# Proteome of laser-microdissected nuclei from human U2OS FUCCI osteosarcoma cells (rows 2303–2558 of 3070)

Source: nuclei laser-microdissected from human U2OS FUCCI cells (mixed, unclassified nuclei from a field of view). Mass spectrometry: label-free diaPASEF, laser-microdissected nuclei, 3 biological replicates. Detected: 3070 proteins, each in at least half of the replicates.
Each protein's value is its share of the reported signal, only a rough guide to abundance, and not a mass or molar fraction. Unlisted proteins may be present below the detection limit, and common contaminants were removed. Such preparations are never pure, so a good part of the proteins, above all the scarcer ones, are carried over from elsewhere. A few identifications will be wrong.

| Gene | Protein | Abundance (ppm) | Seen in |
| --- | --- | --- | --- |
| FADS1 | Acyl-CoA (8-3)-desaturase | 61 | 2/3 |
| MED24 | Mediator of RNA polymerase II transcription subunit 24 | 61 | 3/3 |
| BRD1 | Bromodomain-containing protein 1 | 61 | 3/3 |
| TASOR | Protein TASOR | 61 | 3/3 |
| ZNF318 | Zinc finger protein 318 | 61 | 3/3 |
| RPP40 | Ribonuclease P protein subunit p40 | 61 | 2/3 |
| COX7A2L | Cytochrome c oxidase subunit 7A2-like, mitochondrial | 61 | 2/3 |
| UIMC1 | BRCA1-A complex subunit RAP80 | 61 | 3/3 |
| ERGIC1 | Endoplasmic reticulum-Golgi intermediate compartment protein 1 | 61 | 2/3 |
| GBE1 | 1,4-alpha-glucan-branching enzyme | 61 | 3/3 |
| COMMD5 | COMM domain-containing protein 5 | 60 | 3/3 |
| MRPS25 | Small ribosomal subunit protein mS25 | 60 | 2/3 |
| FLII | Protein flightless-1 homolog | 60 | 3/3 |
| FBXO28 | F-box only protein 28 | 60 | 3/3 |
| TAF12 | Transcription initiation factor TFIID subunit 12 | 60 | 2/3 |
| PRR11 | Proline-rich protein 11 | 60 | 2/3 |
| PRKRA | Interferon-inducible double-stranded RNA-dependent protein kinase activator A | 60 | 2/3 |
| OXSR1 | Serine/threonine-protein kinase OSR1 | 60 | 3/3 |
| PLCD3 | 1-phosphatidylinositol 4,5-bisphosphate phosphodiesterase delta-3 | 60 | 3/3 |
| MEN1 | Menin | 60 | 3/3 |
| AP3B1 | AP-3 complex subunit beta-1 | 60 | 3/3 |
| CTSD | Cathepsin D | 60 | 2/3 |
| NDUFA5 | NADH dehydrogenase [ubiquinone] 1 alpha subcomplex subunit 5 | 60 | 3/3 |
| PFAS | Phosphoribosylformylglycinamidine synthase | 60 | 3/3 |
| AARSD1 | Alanyl-tRNA editing protein Aarsd1 | 60 | 3/3 |
| HMCES | Abasic site processing protein HMCES | 60 | 3/3 |
| EPB41L2 | Band 4.1-like protein 2 | 60 | 2/3 |
| PRPSAP1 | Phosphoribosyl pyrophosphate synthase-associated protein 1 | 60 | 3/3 |
| MRPL4 | Large ribosomal subunit protein uL4m | 60 | 3/3 |
| ANXA3 | Annexin A3 | 60 | 3/3 |
| POLR3D | DNA-directed RNA polymerase III subunit RPC4 | 60 | 3/3 |
| RHBDD2 | Rhomboid domain-containing protein 2 | 59 | 3/3 |
| EPB41L3 | Band 4.1-like protein 3 | 59 | 3/3 |
| UBR4 | E3 ubiquitin-protein ligase UBR4 | 59 | 2/3 |
| APOBEC3C | DNA dC->dU-editing enzyme APOBEC-3C | 59 | 3/3 |
| WDR76 | WD repeat-containing protein 76 | 59 | 3/3 |
| FKBP8 | Peptidyl-prolyl cis-trans isomerase FKBP8 | 59 | 3/3 |
| SNX27 | Sorting nexin-27 | 59 | 2/3 |
| PRMT6 | Protein arginine N-methyltransferase 6 | 59 | 3/3 |
| ALCAM | CD166 antigen | 59 | 3/3 |
| MED4 | Mediator of RNA polymerase II transcription subunit 4 | 59 | 2/3 |
| ASPSCR1 | Tether containing UBX domain for GLUT4 | 59 | 3/3 |
| ALDH2 | Aldehyde dehydrogenase, mitochondrial | 58 | 3/3 |
| PHC1 | Polyhomeotic-like protein 1 | 58 | 2/3 |
| ZCCHC7 | Zinc finger CCHC domain-containing protein 7 | 58 | 2/3 |
| JMJD6 | Bifunctional arginine demethylase and lysyl-hydroxylase JMJD6 | 58 | 2/3 |
| CLTA | Clathrin light chain A | 58 | 2/3 |
| CCDC174 | Coiled-coil domain-containing protein 174 | 58 | 2/3 |
| BTF3 | Transcription factor BTF3 | 58 | 3/3 |
| MEAF6 | Chromatin modification-related protein MEAF6 | 58 | 2/3 |
| ARMC8 | Armadillo repeat-containing protein 8 | 58 | 3/3 |
| PHF10 | PHD finger protein 10 | 58 | 2/3 |
| TCF20 | Transcription factor 20 | 58 | 3/3 |
| IRF2BP2 | Interferon regulatory factor 2-binding protein 2 | 58 | 2/3 |
| TIMM13 | Mitochondrial import inner membrane translocase subunit Tim13 | 57 | 3/3 |
| TMTC3 | Protein O-mannosyl-transferase TMTC3 | 57 | 3/3 |
| SEL1L | Protein sel-1 homolog 1 | 57 | 2/3 |
| CARM1 | Histone-arginine methyltransferase CARM1 | 57 | 2/3 |
| SKP2 | S-phase kinase-associated protein 2 | 57 | 2/3 |
| METTL16 | RNA N(6)-adenosine-methyltransferase METTL16 | 57 | 3/3 |
| RNF213 | E3 ubiquitin-protein ligase RNF213 | 57 | 3/3 |
| KAT7 | Histone acetyltransferase KAT7 | 57 | 3/3 |
| UMPS | Uridine 5'-monophosphate synthase | 57 | 3/3 |
| COPS8 | COP9 signalosome complex subunit 8 | 57 | 3/3 |
| DDX11 | ATP-dependent DNA helicase DDX11 | 57 | 2/3 |
| SLC25A24 | Mitochondrial adenyl nucleotide antiporter SLC25A24 | 57 | 2/3 |
| RPS6KA3/RPS6KA1 | Ribosomal protein S6 kinase alpha-3 | 57 | 2/3 |
| FHL2 | Four and a half LIM domains protein 2 | 57 | 2/3 |
| SYNGR2 | Synaptogyrin-2 | 56 | 3/3 |
| MRPL1 | Large ribosomal subunit protein uL1m | 56 | 3/3 |
| ITGB5 | Integrin beta-5 | 56 | 2/3 |
| WIZ | Protein Wiz | 56 | 2/3 |
| PFKFB2 | 6-phosphofructo-2-kinase/fructose-2,6-bisphosphatase 2 | 56 | 2/3 |
| GHITM | Growth hormone-inducible transmembrane protein | 56 | 2/3 |
| VPS45 | Vacuolar protein sorting-associated protein 45 | 56 | 3/3 |
| EXOSC3 | Exosome complex component RRP40 | 56 | 3/3 |
| UBLCP1 | Ubiquitin-like domain-containing CTD phosphatase 1 | 56 | 2/3 |
| GTF2H2/GTF2H2C | General transcription factor IIH subunit 2 | 56 | 2/3 |
| DUT | Deoxyuridine 5'-triphosphate nucleotidohydrolase, mitochondrial | 56 | 2/3 |
| NFU1 | NFU1 iron-sulfur cluster scaffold homolog, mitochondrial | 56 | 3/3 |
| KIF18B | Kinesin-like protein KIF18B | 56 | 2/3 |
| FAR1 | Fatty acyl-CoA reductase 1 | 56 | 3/3 |
| CHP1 | Calcineurin B homologous protein 1 | 55 | 2/3 |
| EXOC7 | Exocyst complex component 7 | 55 | 3/3 |
| FCF1 | rRNA-processing protein FCF1 homolog | 55 | 2/3 |
| SFXN3 | Sideroflexin-3 | 55 | 3/3 |
| CUL1 | Cullin-1 | 55 | 2/3 |
| SCFD1 | Sec1 family domain-containing protein 1 | 55 | 3/3 |
| REXO2 | Oligoribonuclease, mitochondrial | 55 | 2/3 |
| RRAGA | Ras-related GTP-binding protein A | 55 | 3/3 |
| PRPF39 | Pre-mRNA-processing factor 39 | 55 | 2/3 |
| ZNF516 | Zinc finger protein 516 | 55 | 3/3 |
| TBRG4 | FAST kinase domain-containing protein 4 | 55 | 2/3 |
| CIAO1 | Probable cytosolic iron-sulfur protein assembly protein CIAO1 | 55 | 2/3 |
| EHMT1 | Histone-lysine N-methyltransferase EHMT1 | 55 | 3/3 |
| CYCS | Cytochrome c | 55 | 2/3 |
| GBF1 | Golgi-specific brefeldin A-resistance guanine nucleotide exchange factor 1 | 55 | 3/3 |
| DCAF7 | DDB1- and CUL4-associated factor 7 | 54 | 2/3 |
| SNIP1 | Smad nuclear-interacting protein 1 | 54 | 3/3 |
| SETD1A | Histone-lysine N-methyltransferase SETD1A | 54 | 3/3 |
| THOC7 | THO complex subunit 7 | 54 | 2/3 |
| FAHD2A | Oxaloacetate tautomerase FAHD2A, mitochondrial | 54 | 3/3 |
| TRIP13 | Pachytene checkpoint protein 2 homolog | 54 | 3/3 |
| CCND1 | G1/S-specific cyclin-D1 | 54 | 2/3 |
| TDP1 | Tyrosyl-DNA phosphodiesterase 1 | 54 | 2/3 |
| TAF4 | Transcription initiation factor TFIID subunit 4 | 54 | 3/3 |
| BAX | Apoptosis regulator BAX | 54 | 3/3 |
| NSD3 | Histone-lysine N-methyltransferase NSD3 | 54 | 2/3 |
| CDC37 | Hsp90 co-chaperone Cdc37 | 54 | 2/3 |
| DSG2 | Desmoglein-2 | 54 | 3/3 |
| MAP3K20 | Mitogen-activated protein kinase kinase kinase 20 | 54 | 3/3 |
| RAVER2 | Ribonucleoprotein PTB-binding 2 | 54 | 2/3 |
| VPS4B | Vacuolar protein sorting-associated protein 4B | 54 | 3/3 |
| APP | Amyloid-beta precursor protein | 54 | 2/3 |
| SACM1L | Phosphatidylinositol-3-phosphatase SAC1 | 54 | 2/3 |
| FASTKD2 | FAST kinase domain-containing protein 2, mitochondrial | 54 | 2/3 |
| VPS29 | Vacuolar protein sorting-associated protein 29 | 54 | 2/3 |
| NCAPD3 | Condensin-2 complex subunit D3 | 53 | 3/3 |
| RRP36 | Ribosomal RNA processing protein 36 homolog | 53 | 2/3 |
| PAFAH1B1 | Platelet-activating factor acetylhydrolase IB subunit beta | 53 | 2/3 |
| ARFGAP2 | ADP-ribosylation factor GTPase-activating protein 2 | 53 | 2/3 |
| RBPJ | Recombining binding protein suppressor of hairless | 53 | 3/3 |
| DDX20 | Probable ATP-dependent RNA helicase DDX20 | 53 | 2/3 |
| ABCF3 | ATP-binding cassette sub-family F member 3 | 53 | 3/3 |
| NIT1 | Deaminated glutathione amidase | 53 | 2/3 |
| EPHA2 | Ephrin type-A receptor 2 | 53 | 2/3 |
| CDC16 | Cell division cycle protein 16 homolog | 53 | 2/3 |
| TIMM44 | Mitochondrial import inner membrane translocase subunit TIM44 | 53 | 2/3 |
| MTAP | S-methyl-5'-thioadenosine phosphorylase | 53 | 2/3 |
| OSBPL9 | Oxysterol-binding protein-related protein 9 | 53 | 3/3 |
| SH3PXD2B | SH3 and PX domain-containing protein 2B | 53 | 2/3 |
| TRIM21 | E3 ubiquitin-protein ligase TRIM21 | 52 | 2/3 |
| RRAS | Ras-related protein R-Ras | 52 | 2/3 |
| GMPPA | Mannose-1-phosphate guanylyltransferase regulatory subunit alpha | 52 | 3/3 |
| PON2 | Serum paraoxonase/arylesterase 2 | 52 | 3/3 |
| ADD1 | Alpha-adducin | 52 | 2/3 |
| SETD2 | Histone-lysine N-methyltransferase SETD2 | 52 | 2/3 |
| PCM1 | Pericentriolar material 1 protein | 52 | 2/3 |
| CLPTM1 | Putative lipid scramblase CLPTM1 | 52 | 3/3 |
| INPPL1 | Phosphatidylinositol 3,4,5-trisphosphate 5-phosphatase 2 | 52 | 2/3 |
| FXR2 | RNA-binding protein FXR2 | 52 | 2/3 |
| CENPH | Centromere protein H | 52 | 2/3 |
| POLE2 | DNA polymerase epsilon subunit 2 | 52 | 2/3 |
| EIF4A2 | Eukaryotic initiation factor 4A-II | 52 | 2/3 |
| CWC25 | Pre-mRNA-splicing factor CWC25 homolog | 52 | 2/3 |
| AFF1 | AF4/FMR2 family member 1 | 52 | 2/3 |
| LETM1 | Mitochondrial proton/calcium exchanger protein | 51 | 3/3 |
| MED10 | Mediator of RNA polymerase II transcription subunit 10 | 51 | 2/3 |
| YTHDF2 | YTH domain-containing family protein 2 | 51 | 3/3 |
| PDHX | Pyruvate dehydrogenase protein X component, mitochondrial | 51 | 2/3 |
| ZPR1 | Zinc finger protein ZPR1 | 51 | 3/3 |
| PLK1 | Serine/threonine-protein kinase PLK1 | 51 | 2/3 |
| RAP2B/RAP2C | Ras-related protein Rap-2b | 51 | 2/3 |
| HOOK3 | Protein Hook homolog 3 | 51 | 2/3 |
| NDEL1/NDE1 | Nuclear distribution protein nudE-like 1 | 51 | 3/3 |
| CHD1 | Chromodomain-helicase-DNA-binding protein 1 | 51 | 2/3 |
| TERF1 | Telomeric repeat-binding factor 1 | 51 | 2/3 |
| ILK | Scaffold protein ILK | 51 | 2/3 |
| EIF3M | Eukaryotic translation initiation factor 3 subunit M | 51 | 3/3 |
| DCUN1D5 | DCN1-like protein 5 | 51 | 2/3 |
| EED | Polycomb protein EED | 51 | 2/3 |
| CNOT3 | CCR4-NOT transcription complex subunit 3 | 51 | 2/3 |
| SEC23IP | SEC23-interacting protein | 50 | 2/3 |
| PRRC2C | Protein PRRC2C | 50 | 3/3 |
| PICALM | Phosphatidylinositol-binding clathrin assembly protein | 50 | 2/3 |
| GOLT1B | Vesicle transport protein GOT1B | 50 | 3/3 |
| ITPA | Inosine triphosphate pyrophosphatase | 50 | 2/3 |
| SQLE | Squalene monooxygenase | 50 | 2/3 |
| ADH5 | Alcohol dehydrogenase class-3 | 50 | 3/3 |
| CDK6 | Cyclin-dependent kinase 6 | 50 | 2/3 |
| PLGRKT | Plasminogen receptor (KT) | 50 | 2/3 |
| CREBBP | CREB-binding protein | 50 | 2/3 |
| MRPL46 | Large ribosomal subunit protein mL46 | 50 | 3/3 |
| POLR2D | DNA-directed RNA polymerase II subunit RPB4 | 50 | 2/3 |
| PBX2 | Pre-B-cell leukemia transcription factor 2 | 50 | 2/3 |
| OTULIN | Ubiquitin thioesterase otulin | 50 | 3/3 |
| PDCD10 | Programmed cell death protein 10 | 50 | 2/3 |
| ARIH2 | E3 ubiquitin-protein ligase ARIH2 | 50 | 3/3 |
| PTCD3 | Small ribosomal subunit protein mS39 | 50 | 2/3 |
| TRIP11 | Thyroid receptor-interacting protein 11 | 49 | 3/3 |
| RNASEH2C | Ribonuclease H2 subunit C | 49 | 2/3 |
| MAP4K4 | Mitogen-activated protein kinase kinase kinase kinase 4 | 49 | 2/3 |
| PMPCA | Mitochondrial-processing peptidase subunit alpha | 49 | 3/3 |
| MRPS26 | Small ribosomal subunit protein mS26 | 49 | 2/3 |
| KAT8 | Histone acetyltransferase KAT8 | 49 | 2/3 |
| RHOC | Rho-related GTP-binding protein RhoC | 49 | 2/3 |
| TAF6L | TAF6-like RNA polymerase II p300/CBP-associated factor-associated factor 65 kDa subunit 6L | 49 | 3/3 |
| CSPG4 | Chondroitin sulfate proteoglycan 4 | 49 | 2/3 |
| ALDH6A1 | Methylmalonate-semialdehyde/malonate-semialdehyde dehydrogenase [acylating], mitochondrial | 49 | 2/3 |
| ETS1 | Protein C-ets-1 | 49 | 2/3 |
| KIAA1143 | Uncharacterized protein KIAA1143 | 49 | 2/3 |
| PDCD6 | Programmed cell death protein 6 | 49 | 2/3 |
| SLC30A1 | Proton-coupled zinc antiporter SLC30A1 | 49 | 2/3 |
| RNPEP | Aminopeptidase B | 49 | 2/3 |
| PITPNB | Phosphatidylinositol transfer protein beta isoform | 49 | 2/3 |
| ZNF608 | Zinc finger protein 608 | 49 | 3/3 |
| COPS5 | COP9 signalosome complex subunit 5 | 49 | 2/3 |
| CCNA2 | Cyclin-A2 | 48 | 2/3 |
| ERCC1 | DNA excision repair protein ERCC-1 | 48 | 2/3 |
| EIF2B1 | Translation initiation factor eIF2B subunit alpha | 48 | 2/3 |
| SUPT4H1 | Transcription elongation factor SPT4 | 48 | 2/3 |
| GLG1 | Golgi apparatus protein 1 | 48 | 2/3 |
| BLVRB | Flavin reductase (NADPH) | 48 | 3/3 |
| PPP1R13L | RelA-associated inhibitor | 48 | 2/3 |
| FARSA | Phenylalanine--tRNA ligase alpha subunit | 48 | 2/3 |
| MRPL53 | Large ribosomal subunit protein mL53 | 48 | 2/3 |
| PYCR2 | Pyrroline-5-carboxylate reductase 2 | 48 | 3/3 |
| IVD | Isovaleryl-CoA dehydrogenase, mitochondrial | 48 | 2/3 |
| UBE2E1/UBE2E3/UBE2E2 | Ubiquitin-conjugating enzyme E2 E1 | 48 | 2/3 |
| UQCRB | Cytochrome b-c1 complex subunit 7 | 48 | 3/3 |
| KIN | DNA/RNA-binding protein KIN17 | 48 | 2/3 |
| CCNT1 | Cyclin-T1 | 48 | 3/3 |
| SEPTIN5 | Septin-5 | 47 | 3/3 |
| TGIF2LX | Homeobox protein TGIF2LX | 47 | 2/3 |
| KDM5A | Lysine-specific demethylase 5A | 47 | 2/3 |
| STRN3 | Striatin-3 | 47 | 2/3 |
| FLYWCH2 | FLYWCH family member 2 | 47 | 3/3 |
| FRG1 | Protein FRG1 | 47 | 3/3 |
| SBNO1 | Protein strawberry notch homolog 1 | 47 | 2/3 |
| ATN1 | Atrophin-1 | 47 | 2/3 |
| LIN9 | Protein lin-9 homolog | 47 | 3/3 |
| SLC25A6 | ADP/ATP translocase 3 | 47 | 3/3 |
| UBE2C | Ubiquitin-conjugating enzyme E2 C | 47 | 2/3 |
| JUND | Transcription factor JunD | 47 | 3/3 |
| INTS9 | Integrator complex subunit 9 | 47 | 2/3 |
| SLC25A11 | Mitochondrial 2-oxoglutarate/malate carrier protein | 47 | 3/3 |
| WRN | Bifunctional 3'-5' exonuclease/ATP-dependent helicase WRN | 47 | 3/3 |
| UBR1 | E3 ubiquitin-protein ligase UBR1 | 47 | 3/3 |
| UBXN7 | UBX domain-containing protein 7 | 47 | 2/3 |
| TSN | Translin | 47 | 2/3 |
| RYBP | RING1 and YY1-binding protein | 46 | 2/3 |
| STRN | Striatin | 46 | 2/3 |
| HMOX2 | Heme oxygenase 2 | 46 | 3/3 |
| GOLGA4 | Golgin subfamily A member 4 | 46 | 2/3 |
| DSCC1 | Sister chromatid cohesion protein DCC1 | 46 | 2/3 |
| CENATAC | Centrosomal AT-AC splicing factor | 46 | 2/3 |
| CCDC50 | Coiled-coil domain-containing protein 50 | 46 | 3/3 |
| CD2AP | CD2-associated protein | 46 | 3/3 |
| MRPL24 | Large ribosomal subunit protein uL24m | 46 | 2/3 |
| EML4 | Echinoderm microtubule-associated protein-like 4 | 46 | 2/3 |
| USP19 | Ubiquitin carboxyl-terminal hydrolase 19 | 46 | 3/3 |
| SARS1 | Serine--tRNA ligase, cytoplasmic | 46 | 2/3 |
| SGF29 | SAGA-associated factor 29 | 46 | 2/3 |
| TRIM22 | E3 ubiquitin-protein ligase TRIM22 | 46 | 2/3 |
| PPP1R9B | Neurabin-2 | 46 | 2/3 |
| TTC1 | Tetratricopeptide repeat protein 1 | 46 | 2/3 |
| BOD1L1 | Biorientation of chromosomes in cell division protein 1-like 1 | 45 | 3/3 |
| TDP2 | Tyrosyl-DNA phosphodiesterase 2 | 45 | 3/3 |
| UAP1L1 | UDP-N-acetylhexosamine pyrophosphorylase-like protein 1 | 45 | 3/3 |
| CAAP1 | Caspase activity and apoptosis inhibitor 1 | 45 | 3/3 |
| CALB2 | Calretinin | 45 | 2/3 |
| UTRN | Utrophin | 45 | 2/3 |
| DYNC1LI1 | Cytoplasmic dynein 1 light intermediate chain 1 | 45 | 2/3 |
| FAM120B | Constitutive coactivator of peroxisome proliferator-activated receptor gamma | 45 | 3/3 |
| MTCH1 | Mitochondrial carrier homolog 1 | 45 | 2/3 |
| CEMIP2 | Cell surface hyaluronidase CEMIP2 | 45 | 2/3 |